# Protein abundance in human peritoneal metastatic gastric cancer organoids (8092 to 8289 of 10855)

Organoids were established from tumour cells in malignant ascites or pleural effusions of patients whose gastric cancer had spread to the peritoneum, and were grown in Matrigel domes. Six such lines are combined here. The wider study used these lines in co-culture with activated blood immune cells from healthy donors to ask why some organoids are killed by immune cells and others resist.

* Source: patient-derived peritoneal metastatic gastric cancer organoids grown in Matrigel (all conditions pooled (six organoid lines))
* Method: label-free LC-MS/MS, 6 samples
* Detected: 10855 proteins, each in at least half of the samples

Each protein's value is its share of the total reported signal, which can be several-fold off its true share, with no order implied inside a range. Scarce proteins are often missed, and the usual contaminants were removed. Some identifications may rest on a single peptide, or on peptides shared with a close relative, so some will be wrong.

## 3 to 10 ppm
gene,protein id,protein
A4GALT,Q9NPC4,Lactosylceramide 4-alpha-galactosyltransferase
ACTN3,Q08043,Alpha-actinin-3
ADSS1,Q8N142,Adenylosuccinate synthetase isozyme 1
ALPP,P05187,"Alkaline phosphatase, placental type"
ANKRD11,Q6UB99,Ankyrin repeat domain-containing protein 11
AP4E1,Q9UPM8,AP-4 complex subunit epsilon-1
ARID3A,Q99856,AT-rich interactive domain-containing protein 3A
ARL6,Q9H0F7,ADP-ribosylation factor-like protein 6
B9D1,Q9UPM9,B9 domain-containing protein 1
BANP,Q8N9N5,Protein BANP
BICC1,Q9H694,Protein bicaudal C homolog 1
BICDL2,A1A5D9,BICD family-like cargo adapter 2
BLOC1S6,Q9UL45,Biogenesis of lysosome-related organelles complex 1 subunit 6
BLTP1,Q2LD37,Bridge-like lipid transfer protein family member 1
BMPR2,Q13873,Bone morphogenetic protein receptor type-2
BRMS1L,Q5PSV4,Breast cancer metastasis-suppressor 1-like protein
BTBD7,Q9P203,BTB/POZ domain-containing protein 7
BTBD9,Q96Q07,BTB/POZ domain-containing protein 9
BUB1,O43683,Mitotic checkpoint serine/threonine-protein kinase BUB1
C2orf69,Q8N8R5,Mitochondrial protein C2orf69
CAB39L,Q9H9S4,Calcium-binding protein 39-like
CACNA1H,O95180,Voltage-dependent T-type calcium channel subunit alpha-1H
CAMTA2,O94983,Calmodulin-binding transcription activator 2
CAP2,P40123,Adenylyl cyclase-associated protein 2
CAPN6,Q9Y6Q1,Calpain-6
CASP10,Q92851,Caspase-10
CAVIN2,O95810,Caveolae-associated protein 2
CAVIN3,Q969G5,Caveolae-associated protein 3
CCDC61,Q9Y6R9,Centrosomal protein CCDC61
CCDC91,Q7Z6B0,Coiled-coil domain-containing protein 91
CDT1,Q9H211,DNA replication factor Cdt1
CILP2,Q8IUL8,Cartilage intermediate layer protein 2
CLSPN,Q9HAW4,Claspin
COL5A2,P05997,Collagen alpha-2(V) chain
COLGALT2,Q8IYK4,Procollagen galactosyltransferase 2
COQ10A,Q96MF6,"Coenzyme Q-binding protein COQ10 homolog A, mitochondrial"
CRACR2B,Q8N4Y2,EF-hand calcium-binding domain-containing protein 4A
CSPP1,Q1MSJ5,Centrosome and spindle pole-associated protein 1
CT83,Q5H943,Kita-kyushu lung cancer antigen 1
DCAF12,Q5T6F0,DDB1- and CUL4-associated factor 12
DENND4B,O75064,DENN domain-containing protein 4B
DNAAF2,Q9NVR5,Protein kintoun
DTD2,Q96FN9,D-aminoacyl-tRNA deacylase 2
DTX4,Q9Y2E6,E3 ubiquitin-protein ligase DTX4
DUOXA2,Q1HG44,Dual oxidase maturation factor 2
DYNC2I2,Q96EX3,Cytoplasmic dynein 2 intermediate chain 2
ELAPOR1,Q6UXG2,Endosome/lysosome-associated apoptosis and autophagy regulator 1
EPOP,A6NHQ4,Elongin BC and Polycomb repressive complex 2-associated protein
ERICH5,Q6P6B1,Glutamate-rich protein 5
ESAM,Q96AP7,Endothelial cell-selective adhesion molecule
ETS1,P14921,Protein C-ets-1
FAAP100,Q0VG06,Fanconi anemia core complex-associated protein 100
FAM210B,Q96KR6,"Protein FAM210B, mitochondrial"
FAM50B,Q9Y247,Protein FAM50B
FAM53C,Q9NYF3,Protein FAM53C
FBXO9,Q9UK97,F-box only protein 9
FRY,Q5TBA9,Protein furry homolog
FSD1L,Q9BXM9,FSD1-like protein
FZR1,Q9UM11,Fizzy-related protein homolog
GARIN5B,Q8N5Q1,Golgi-associated RAB2 interactor protein 5B
GBP3,Q9H0R5,Guanylate-binding protein 3
GKAP1,Q5VSY0,G kinase-anchoring protein 1
GNA14,O95837,Guanine nucleotide-binding protein subunit alpha-14
HEATR6,Q6AI08,HEAT repeat-containing protein 6
HYKK,A2RU49,Hydroxylysine kinase
IFT88,Q13099,Intraflagellar transport protein 88 homolog
IGFBP1,P08833,Insulin-like growth factor-binding protein 1
IL1R2,P27930,Interleukin-1 receptor type 2
INIP,Q9NRY2,SOSS complex subunit C
INPP5B,P32019,"Type II inositol 1,4,5-trisphosphate 5-phosphatase"
IQCB1,Q15051,IQ calmodulin-binding motif-containing protein 1
JMJD8,Q96S16,JmjC domain-containing protein 8
KCNE3,Q9Y6H6,Potassium voltage-gated channel subfamily E member 3
KDM4C,Q9H3R0,Lysine-specific demethylase 4C
KIF18A,Q8NI77,Kinesin-like protein KIF18A
KITLG,P21583,Kit ligand
KLHDC2,Q9Y2U9,Kelch domain-containing protein 2
KLHL7,Q8IXQ5,Kelch-like protein 7
KSR1,Q8IVT5,Kinase suppressor of Ras 1
LARGE1,O95461,Xylosyl- and glucuronyltransferase LARGE1
LHFPL2,Q6ZUX7,LHFPL tetraspan subfamily member 2 protein
LINC02872,A2RU37,Uncharacterized protein encoded by LINC02872
LMO4,P61968,LIM domain transcription factor LMO4
LSM10,Q969L4,U7 snRNA-associated Sm-like protein LSm10
LTBP1,Q14766,Latent-transforming growth factor beta-binding protein 1
LYRM1,O43325,LYR motif-containing protein 1
MAD2L1BP,Q15013,MAD2L1-binding protein
MAD2L2,Q9UI95,Mitotic spindle assembly checkpoint protein MAD2B
MAF1,Q9H063,Repressor of RNA polymerase III transcription MAF1 homolog
MALRD1,Q5VYJ5,MAM and LDL-receptor class A domain-containing protein 1
MAP1B,P46821,Microtubule-associated protein 1B
MAP3K1,Q13233,Mitogen-activated protein kinase kinase kinase 1
MASP1,P48740,Mannan-binding lectin serine protease 1
MAT1A,Q00266,S-adenosylmethionine synthase isoform type-1
MBTPS1,Q14703,Membrane-bound transcription factor site-1 protease
MED29,Q9NX70,Mediator of RNA polymerase II transcription subunit 29
METRNL,Q641Q3,Meteorin-like protein
MIS12,Q9H081,Protein MIS12 homolog
MKNK1,Q9BUB5,MAP kinase-interacting serine/threonine-protein kinase 1
MNT,Q99583,Max-binding protein MNT
MRC2,Q9UBG0,C-type mannose receptor 2
MUC4,Q99102,Mucin-4
MYL6B,P14649,Myosin light chain 6B
MYOM3,Q5VTT5,Myomesin-3
NACC2,Q96BF6,Nucleus accumbens-associated protein 2
NEO1,Q92859,Neogenin
NIPAL3,Q6P499,NIPA-like protein 3
NOCT,Q9UK39,Nocturnin
NOTCH3,Q9UM47,Neurogenic locus notch homolog protein 3
NUDT18,Q6ZVK8,8-oxo-dGDP phosphatase NUDT18
NUMBL,Q9Y6R0,Numb-like protein
OR10D4P,Q8NGN7,Putative olfactory receptor 10D4
ORMDL1,Q9P0S3,ORM1-like protein 1
OTULINL,Q9NUU6,Inactive ubiquitin thioesterase OTULINL
PABIR2,Q7Z309,PABIR family member 2
PAK6,Q9NQU5,Serine/threonine-protein kinase PAK 6
PAX9,P55771,Paired box protein Pax-9
PBLD,P30039,Phenazine biosynthesis-like domain-containing protein
PCGF3,Q3KNV8,Polycomb group RING finger protein 3
PCNX3,Q9H6A9,Pecanex-like protein 3
PDGFA,P04085,Platelet-derived growth factor subunit A
PDGFD,Q9GZP0,Platelet-derived growth factor D
PEG3,Q9GZU2,Paternally-expressed gene 3 protein
PEX11G,Q96HA9,Peroxisomal membrane protein 11C
PGAP3,Q96FM1,GPI-specific phospholipase A2-like PGAP3
PLCD1,P51178,"1-phosphatidylinositol 4,5-bisphosphate phosphodiesterase delta-1"
PLEKHA3,Q9HB20,Pleckstrin homology domain-containing family A member 3
PLEKHM3,Q6ZWE6,Pleckstrin homology domain-containing family M member 3
POC5,Q8NA72,Centrosomal protein POC5
POLL,Q9UGP5,DNA polymerase lambda
PPP1R3B,Q86XI6,Protein phosphatase 1 regulatory subunit 3B
PPP3CC,P48454,Serine/threonine-protein phosphatase 2B catalytic subunit gamma isoform
PRELID3B,Q9Y3B1,PRELI domain containing protein 3B
PRMT6,Q96LA8,Protein arginine N-methyltransferase 6
PRMT9,Q6P2P2,Protein arginine N-methyltransferase 9
PSTPIP2,Q9H939,Proline-serine-threonine phosphatase-interacting protein 2
PTPRZ1,P23471,Receptor-type tyrosine-protein phosphatase zeta
R3HCC1,Q9Y3T6,R3H and coiled-coil domain-containing protein 1
RAB28,P51157,Ras-related protein Rab-28
RENBP,P51606,N-acylglucosamine 2-epimerase
RNF41,Q9H4P4,E3 ubiquitin-protein ligase NRDP1
RNFT1,Q5M7Z0,E3 ubiquitin-protein ligase RNFT1
SAP30L,Q9HAJ7,Histone deacetylase complex subunit SAP30L
SDHAF1,A6NFY7,"Succinate dehydrogenase assembly factor 1, mitochondrial"
SEC14L4,Q9UDX3,SEC14-like protein 4
SERPINA10,Q9UK55,Protein Z-dependent protease inhibitor
SETD1B,Q9UPS6,Histone-lysine N-methyltransferase SETD1B
SFMBT1,Q9UHJ3,Scm-like with four MBT domains protein 1
SHROOM4,Q9ULL8,Protein Shroom4
SIAH1,Q8IUQ4,E3 ubiquitin-protein ligase SIAH1
SIK2,Q9H0K1,Serine/threonine-protein kinase SIK2
SINHCAF,Q9NP50,SIN3-HDAC complex-associated factor
SLC2A13,Q96QE2,Proton myo-inositol cotransporter
SLC35F2,Q8IXU6,Solute carrier family 35 member F2
SLC44A3,Q8N4M1,Choline transporter-like protein 3
SMIM8,Q96KF7,Small integral membrane protein 8
SNX21,Q969T3,Sorting nexin-21
SPON2,Q9BUD6,Spondin-2
SSX2IP,Q9Y2D8,Afadin- and alpha-actinin-binding protein
ST3GAL4,Q11206,"CMP-N-acetylneuraminate-beta-galactosamide-alpha-2,3-sialyltransferase 4"
STK11,Q15831,Serine/threonine-protein kinase STK11
STON2,Q8WXE9,Stonin-2
SUOX,P51687,"Sulfite oxidase, mitochondrial"
SYT7,O43581,Synaptotagmin-7
TBC1D31,Q96DN5,TBC1 domain family member 31
TERF1,P54274,Telomeric repeat-binding factor 1
TFF1,P04155,Trefoil factor 1
TINF2,Q9BSI4,TERF1-interacting nuclear factor 2
TM2D3,Q9BRN9,TM2 domain-containing protein 3
TM4SF4,P48230,Transmembrane 4 L6 family member 4
TMEM132A,Q24JP5,Transmembrane protein 132A
TMEM260,Q9NX78,Protein O-mannosyl-transferase TMEM260
TMEM39A,Q9NV64,Transmembrane protein 39A
TNC,P24821,Tenascin
TNFRSF10C,O14798,Tumor necrosis factor receptor superfamily member 10C
TNFRSF10D,Q9UBN6,Tumor necrosis factor receptor superfamily member 10D
TRIM36,Q9NQ86,E3 ubiquitin-protein ligase TRIM36
TRIM41,Q8WV44,E3 ubiquitin-protein ligase TRIM41
TRIM59,Q8IWR1,Tripartite motif-containing protein 59
TRMT13,Q9NUP7,tRNA:m(4)X modification enzyme TRM13 homolog
TTC12,Q9H892,Tetratricopeptide repeat protein 12
UQCC5,Q8WVI0,Ubiquinol-cytochrome c reductase complex assembly factor 5
USP38,Q8NB14,Ubiquitin carboxyl-terminal hydrolase 38
USP9Y,O00507,Ubiquitin carboxyl-terminal hydrolase 9Y
VWA2,Q5GFL6,von Willebrand factor A domain-containing protein 2
WDR19,Q8NEZ3,WD repeat-containing protein 19
WDR41,Q9HAD4,WD repeat-containing protein 41
WNK2,Q9Y3S1,Serine/threonine-protein kinase WNK2
ZBTB38,Q8NAP3,Zinc finger and BTB domain-containing protein 38
ZDHHC14,Q8IZN3,Palmitoyltransferase ZDHHC14
ZFYVE9,O95405,Zinc finger FYVE domain-containing protein 9
ZNF417,Q8TAU3,Zinc finger protein 417
ZNF561,Q8N587,Zinc finger protein 561
ZNF618,Q5T7W0,Zinc finger protein 618
ZNF646,O15015,Zinc finger protein 646
ZNF823,P16415,Zinc finger protein 823
ZNF878,C9JN71,Zinc finger protein 878
ZNHIT3,Q15649,Zinc finger HIT domain-containing protein 3